**NOC4 – Protein NUCLEOLAR COMPLEX ASSOCIATED 4 in Arabidopsis thaliana**

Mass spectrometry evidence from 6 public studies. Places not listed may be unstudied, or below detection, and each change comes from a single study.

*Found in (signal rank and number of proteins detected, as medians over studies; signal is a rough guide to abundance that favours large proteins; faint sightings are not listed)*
  whole plant [rank 6700 of 10000 (1 study)]

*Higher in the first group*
  imbibed (48 h) vs after-ripened seeds, monosomal fraction [seeds of Arabidopsis thaliana accession Col-0]: 3.7× (n=3)
  imbibed (48 h) vs freshly harvested seeds, polysomal fraction [seeds of Arabidopsis thaliana accession Col-0]: 6.1× (n=3)

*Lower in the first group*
  Cvi-0 vs Col-0, imbibed seeds, monosomal fraction [seeds of Arabidopsis thaliana accession Cvi-0 vs seeds of Arabidopsis thaliana accession Col-0]: 2.4× (n=3)
  Cvi-0 vs Col-0, imbibed seeds, polysomal fraction [seeds of Arabidopsis thaliana accession Cvi-0 vs seeds of Arabidopsis thaliana accession Col-0]: 2.4× (n=3)
  light-grown vs dark-grown [Arabidopsis thaliana cell suspension cultures]: quantified only in dark (n=4)
  nitrogen starvation vs control with nitrogen [Arabidopsis thaliana Col-0 plants]: 4.5× (n=4)
  nitrogen starvation vs control with nitrogen, in atg7 knockout [Arabidopsis thaliana plants]: quantified only in atg7 control (n=4)
  nitrogen starvation vs control with nitrogen, in atg8 nine-gene mutant [Arabidopsis thaliana plants]: quantified only in atg8 control (n=4)

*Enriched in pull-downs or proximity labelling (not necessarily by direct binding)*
  VRN1-FLAG line #37 IP vs IP in wild type without the transgene [anti-FLAG immunoprecipitates from crosslinked nuclei of Arabidopsis thaliana seedlings]: 9.2× (n=2)
  TurboID-ROP6 pull-down vs TurboID-YFP alone, both mock-treated [streptavidin pull-downs from 7-day-old Arabidopsis thaliana seedlings expressing TurboID-Venus-ROP6 vs streptavidin pull-downs from 7-day-old Arabidopsis thaliana seedlings expressing TurboID-YFP]: quantified only in ROP6 mock (n=3)